== Proteins secreted by human adipose-derived mesenchymal stromal cells into serum-free medium (rows 1–285 of 856) ==

Mesenchymal stromal cells were isolated from human subcutaneous fat removed during abdominoplasty and expanded in culture. Near-confluent monolayers were washed and kept for 48 hours in medium without fetal bovine serum. The conditioned medium, called the secretome, was cleared of cells and debris and concentrated. Such secretomes are tested as cell-free substitutes for stromal cell therapy in skin wound healing.

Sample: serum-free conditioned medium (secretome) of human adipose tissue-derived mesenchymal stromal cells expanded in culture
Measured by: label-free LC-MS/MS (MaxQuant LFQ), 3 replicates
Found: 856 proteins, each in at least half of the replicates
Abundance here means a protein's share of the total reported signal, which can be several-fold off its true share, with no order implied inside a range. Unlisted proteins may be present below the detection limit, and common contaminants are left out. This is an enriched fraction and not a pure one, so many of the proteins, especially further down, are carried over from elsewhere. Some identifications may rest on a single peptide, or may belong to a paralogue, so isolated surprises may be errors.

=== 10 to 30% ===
Fibronectin (FN1).

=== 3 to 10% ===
Collagen alpha-1(I) chain (COL1A1); Collagen alpha-2(I) chain (COL1A2); Collagen alpha-1(VI) chain (COL6A1); 72 kDa type IV collagenase (MMP2).

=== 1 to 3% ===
Complement C1r subcomponent (C1R); Complement C1s subcomponent (C1S); Complement C3 (C3); Chitinase-3-like protein 1 (CHI3L1); Collagen alpha-1(III) chain (COL3A1); Collagen alpha-3(VI) chain (COL6A3); Decorin (DCN); Lumican (LUM); Interstitial collagenase (MMP1); Stromelysin-1 (MMP3); Pentraxin-related protein PTX3 (PTX3); Plasminogen activator inhibitor 1 (SERPINE1); Glia-derived nexin (SERPINE2); SPARC (SPARC); Transforming growth factor-beta-induced protein ig-h3 (TGFBI); Metalloproteinase inhibitor 1 (TIMP1); Vimentin (VIM).

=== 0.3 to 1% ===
Actin, cytoplasmic 2 (ACTG1); Alpha-actinin-1 (ACTN1); Fructose-bisphosphate aldolase A (ALDOA); Aminopeptidase N (ANPEP); Biglycan (BGN); Complement factor B (CFB); Clusterin (CLU); Collagen alpha-1(XII) chain (COL12A1); Collagen alpha-2(VI) chain (COL6A2); Cartilage oligomeric matrix protein (COMP); Cathepsin B (CTSB); Cathepsin D (CTSD); EGF-containing fibulin-like extracellular matrix protein 1 (EFEMP1); Alpha-enolase (ENO1); Autotaxin (ENPP2); Fibulin-1 (FBLN1); Fibulin-2 (FBLN2); Filamin-A (FLNA); Follistatin-related protein 1 (FSTL1); Endoplasmic reticulum chaperone BiP (HSPA5); Serine protease HTRA1 (HTRA1).
Laminin subunit alpha-4 (LAMA4); Laminin subunit gamma-1 (LAMC1); L-lactate dehydrogenase A chain (LDHA); Galectin-3-binding protein (LGALS3BP); Prelamin-A/C (LMNA); Protein disulfide-isomerase (P4HB); Procollagen C-endopeptidase enhancer 1 (PCOLCE); Pyruvate kinase PKM (PKM); Periostin (POSTN); Prosaposin (PSAP); Sulfhydryl oxidase 1 (QSOX1); Pigment epithelium-derived factor (SERPINF1); Plasma protease C1 inhibitor (SERPING1); Serpin H1 (SERPINH1); Thrombospondin-1 (THBS1); Thrombospondin-2 (THBS2); Tenascin (TNC); Tumor necrosis factor-inducible gene 6 protein (TNFAIP6).

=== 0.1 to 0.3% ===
Target of Nesh-SH3 (ABI3BP); Alpha-actinin-4 (ACTN4); Adipocyte enhancer-binding protein 1 (AEBP1); Annexin A2 (ANXA2/ANXA2P2); Calreticulin (CALR); Calumenin (CALU); Coiled-coil domain-containing protein 80 (CCDC80); Complement factor H (CFH); Calsyntenin-1 (CLSTN1); Collagen alpha-1(V) chain (COL5A1); Collagen alpha-2(V) chain (COL5A2); Procathepsin L (CTSL); Extracellular matrix protein 1 (ECM1); Putative elongation factor 1-alpha-like 3 (EEF1A1P5/EEF1A1/EEF1A2); Elongation factor 2 (EEF2); Fibrillin-1 (FBN1); Filamin-C (FLNC); Glucose-6-phosphate isomerase (GPI); Gelsolin (GSN); Beta-hexosaminidase subunit alpha (HEXA); Beta-hexosaminidase subunit beta (HEXB); Heat shock protein HSP 90-beta (HSP90AB1); Endoplasmin (HSP90B1); Heat shock cognate 71 kDa protein (HSPA8); Insulin-like growth factor-binding protein 3 (IGFBP3); Insulin-like growth factor-binding protein 7 (IGFBP7).
Immunoglobulin superfamily containing leucine-rich repeat protein (ISLR); Laminin subunit beta-1 (LAMB1); Laminin subunit beta-2 (LAMB2); Latent-transforming growth factor beta-binding protein 2 (LTBP2); Moesin (MSN); Myosin-9 (MYH9); Nicotinamide phosphoribosyltransferase (NAMPT); Nidogen-1 (NID1); Nucleobindin-1 (NUCB1); Olfactomedin-like protein 3 (OLFML3); Protein disulfide-isomerase A3 (PDIA3); Plectin (PLEC); Procollagen-lysine,2-oxoglutarate 5-dioxygenase 1 (PLOD1); Plastin-3 (PLS3); Peroxidasin homolog (PXDN); Superoxide dismutase [Mn], mitochondrial (SOD2); Testican-1 (SPOCK1); Spondin-1 (SPON1); Transketolase (TKT); Tripeptidyl-peptidase 1 (TPP1); Vasorin (VASN); Vinculin (VCL); Transitional endoplasmic reticulum ATPase (VCP).

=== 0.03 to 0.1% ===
ATP-citrate synthase (ACLY); Actin, alpha cardiac muscle 1 (ACTC1/ACTA1/ACTA2/…); Aldo-keto reductase family 1 member B1 (AKR1B1); Angiopoietin-related protein 2 (ANGPTL2); Annexin A5 (ANXA5); Amyloid-beta precursor protein (APP); Beta-1,4-galactosyltransferase 1 (B4GALT1); Bone morphogenetic protein 1 (BMP1).
CD109 antigen (CD109); Endosialin (CD248); CD44 antigen (CD44); Complement factor D (CFD); C-type lectin domain family 11 member A (CLEC11A); Clathrin heavy chain 1 (CLTC); Collagen alpha-2(IV) chain (COL4A2); Carboxypeptidase E (CPE).
Macrophage colony-stimulating factor 1 (CSF1); Lysosomal protective protein (CTSA); Cathepsin F (CTSF); Cathepsin Z (CTSZ); Dipeptidyl peptidase 4 (DPP4); Dihydropyrimidinase-related protein 2 (DPYSL2); Elongation factor 1-gamma (EEF1G); EMILIN-1 (EMILIN1).
Prolyl endopeptidase FAP (FAP); Peptidyl-prolyl cis-trans isomerase FKBP10 (FKBP10); Filamin-B (FLNB); Fibromodulin (FMOD); Fibronectin type III domain-containing protein 1 (FNDC1); Fascin (FSCN1); Ferritin heavy chain (FTH1); Glyceraldehyde-3-phosphate dehydrogenase (GAPDH).
Glycine--tRNA ligase (GARS1); Growth arrest-specific protein 6 (GAS6); 1,4-alpha-glucan-branching enzyme (GBE1); Rab GDP dissociation inhibitor beta (GDI2); N-acetylglucosamine-6-sulfatase (GNS); Progranulin (GRN); Heat shock protein HSP 90-alpha (HSP90AA1); Heat shock 70 kDa protein 13 (HSPA13).
Basement membrane-specific heparan sulfate proteoglycan core protein (HSPG2); Insulin-like growth factor-binding protein 4 (IGFBP4); Insulin-like growth factor-binding protein 6 (IGFBP6); Interleukin-6 (IL6); Inhibin beta A chain (INHBA); Ras GTPase-activating-like protein IQGAP1 (IQGAP1); Lysosome-associated membrane glycoprotein 1 (LAMP1); L-lactate dehydrogenase B chain (LDHB).
Legumain (LGMN); Protein-lysine 6-oxidase (LOX); Lysyl oxidase homolog 2 (LOXL2); Mannosyl-oligosaccharide 1,2-alpha-mannosidase IA (MAN1A1); Beta-mannosidase (MANBA); Mannan-binding lectin serine protease 1 (MASP1); Malate dehydrogenase, cytoplasmic (MDH1); Lactadherin (MFGE8).
Matrix metalloproteinase-9 (MMP9); Major vault protein (MVP); Nidogen-2 (NID2); Neuropilin-1 (NRP1); Inactive serine protease PAMR1 (PAMR1); Pappalysin-1 (PAPPA); Protein disulfide-isomerase A4 (PDIA4); Protein disulfide-isomerase A6 (PDIA6).
Phosphoglycerate mutase 1 (PGAM1); 6-phosphogluconate dehydrogenase, decarboxylating (PGD); Phosphoglycerate kinase 1 (PGK1); Peptidase inhibitor 16 (PI16); Putative phospholipase B-like 2 (PLBD2); Multifunctional procollagen lysine hydroxylase and glycosyltransferase LH3 (PLOD3); Phospholipid transfer protein (PLTP); Podocan (PODN).
Peptidyl-prolyl cis-trans isomerase B (PPIB); Peroxiredoxin-1 (PRDX1); Peroxiredoxin-4 (PRDX4); Endothelial protein C receptor (PROCR); Phosphoserine aminotransferase (PSAT1); Reticulocalbin-1 (RCN1); 45 kDa calcium-binding protein (SDF4); Semaphorin-7A (SEMA7A).
Plasminogen activator inhibitor 2 (SERPINB2); Serpin B6 (SERPINB6); Secreted frizzled-related protein 2 (SFRP2); Secreted frizzled-related protein 4 (SFRP4); Extracellular superoxide dismutase [Cu-Zn] (SOD3); Spondin-2 (SPON2); Spectrin alpha chain, non-erythrocytic 1 (SPTAN1); Spectrin beta chain, non-erythrocytic 1 (SPTBN1).
Sushi repeat-containing protein SRPX (SRPX); Stanniocalcin-2 (STC2); Metalloproteinase inhibitor 2 (TIMP2); Talin-1 (TLN1); Triosephosphate isomerase (TPI1); Tropomyosin alpha-4 chain (TPM4); Tubulin alpha-1B chain (TUBA1B/TUBA4A); Tubulin beta chain (TUBB).
Thioredoxin domain-containing protein 5 (TXNDC5); Thioredoxin reductase 1, cytoplasmic (TXNRD1); Ubiquitin-60S ribosomal protein L40 (UBB); Synaptic vesicle membrane protein VAT-1 homolog (VAT1); Versican core protein (VCAN); 14-3-3 protein epsilon (YWHAE).

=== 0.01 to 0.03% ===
Actin-related protein 2 (ACTR2); Actin-related protein 3 (ACTR3); Aldo-keto reductase family 1 member C1 (AKR1C1/AKR1C3); Annexin A1 (ANXA1); Annexin A6 (ANXA6); AP-2 complex subunit beta (AP2B1); Rho GTPase-activating protein 1 (ARHGAP1); Rho GDP-dissociation inhibitor 1 (ARHGDIA); Actin-related protein 2/3 complex subunit 2 (ARPC2); Arylsulfatase A (ARSA); Acid ceramidase (ASAH1); ATP synthase F(1) complex subunit beta, mitochondrial (ATP5F1B); Cullin-associated NEDD8-dissociated protein 1 (CAND1); T-complex protein 1 subunit theta (CCT8); CD63 antigen (CD63); Collagen alpha-1(XV) chain (COL15A1).
Collagen alpha-1(XVI) chain (COL16A1); Coronin-1C (CORO1C); Carboxypeptidase Q (CPQ); Cytokine receptor-like factor 1 (CRLF1); Collagen triple helix repeat-containing protein 1 (CTHRC1); Cathepsin K (CTSK); Cathepsin S (CTSS); DNA damage-binding protein 1 (DDB1); Spliceosome RNA helicase DDX39B (DDX39B); Epididymis luminal protein 189 (DKFZp686J1372); Dickkopf-related protein 3 (DKK3); Dystrophin (DMD); EGF-containing fibulin-like extracellular matrix protein 2 (EFEMP2); Eukaryotic initiation factor 4A-I (EIF4A1); EMILIN-2 (EMILIN2); Gamma-enolase (ENO2).
Mammalian ependymin-related protein 1 (EPDR1); Exostosin-1 (EXT1); Exostosin-2 (EXT2); Fibulin-5 (FBLN5); Peptidyl-prolyl cis-trans isomerase FKBP9 (FKBP9); Neutral alpha-glucosidase AB (GANAB); Lysosomal acid glucosylceramidase (GBA1); Gamma-glutamyl hydrolase (GGH); Transmembrane glycoprotein NMB (GPNMB); Glutathione S-transferase P (GSTP1); Heterogeneous nuclear ribonucleoprotein A1 (HNRNPA1); Heterogeneous nuclear ribonucleoproteins A2/B1 (HNRNPA2B1); Heat shock 70 kDa protein 4 (HSPA4); 60 kDa heat shock protein, mitochondrial (HSPD1); Galectin-1 (LGALS1); Lysosomal acid lipase/cholesteryl ester hydrolase (LIPA).
Malate dehydrogenase, mitochondrial (MDH2); Microfibril-associated glycoprotein 4 (MFAP4); Matrix metalloproteinase-14 (MMP14); Neutrophil collagenase (MMP8); Matrix remodeling-associated protein 8 (MXRA8); Alpha-N-acetylglucosaminidase (NAGLU); Nucleolin (NCL); Nucleoside diphosphate kinase B (NME2); Nucleophosmin (NPM1); Peptidyl-glycine alpha-amidating monooxygenase (PAM); Xaa-Pro dipeptidase (PEPD); Procollagen-lysine,2-oxoglutarate 5-dioxygenase 2 (PLOD2); Peroxiredoxin-6 (PRDX6); Glucosidase 2 subunit beta (PRKCSH); Vitamin K-dependent protein S (PROS1); Proteasome subunit alpha type-1 (PSMA1).
Proteasome subunit alpha type-6 (PSMA6); Proteasome subunit alpha type-7 (PSMA7); Reticulon-4 (RTN4); Sushi repeat-containing protein SRPX2 (SRPX2); Heterogeneous nuclear ribonucleoprotein Q (SYNCRIP); Thy-1 membrane glycoprotein (THY1); Ubiquitin-like modifier-activating enzyme 1 (UBA1); UTP--glucose-1-phosphate uridylyltransferase (UGP2); Tryptophan--tRNA ligase, cytoplasmic (WARS1).

Extracellular matrix and matrix-remodelling proteins lead the list: fibronectin, collagens I, III and VI, decorin, lumican, the collagenases MMP1 and MMP2, stromelysin MMP3 and the inhibitor TIMP1. Complement components C3, C1r, C1s and factor B are human proteins made by the stromal cells themselves. Cytoskeletal and glycolytic proteins such as actin, vimentin, pyruvate kinase and lactate dehydrogenase also appear, which likely reflects some release from damaged or dying cells rather than classical secretion.